Tktl2, Transketolase-like 2, Rattus norvegicus

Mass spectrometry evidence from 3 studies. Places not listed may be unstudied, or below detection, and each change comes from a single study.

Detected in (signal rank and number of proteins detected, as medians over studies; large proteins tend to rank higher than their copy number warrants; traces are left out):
  spermatids  no. 260 of 4200 (1 study)
  spermatocytes  no. 300 of 4300 (1 study)
  Sertoli cells  no. 560 of 4400 (1 study)
  PC12 cells  no. 2100 of 3600 (1 study)

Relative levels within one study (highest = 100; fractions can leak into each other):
  testis 100